Danio rerio enah Protein enabled homolog

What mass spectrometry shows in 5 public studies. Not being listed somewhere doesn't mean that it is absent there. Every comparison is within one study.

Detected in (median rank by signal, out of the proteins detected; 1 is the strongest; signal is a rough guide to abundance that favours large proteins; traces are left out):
- ventricle: #1400 of 5000 (1 study)
- embryo: #1800 of 5700 (2 studies, 1200 to 2500)
- larval trunk: #2200 of 5700 (1 study)
- PAC2 cells: #2300 of 6400 (1 study)
- atrium: #2200 of 5300 (1 study)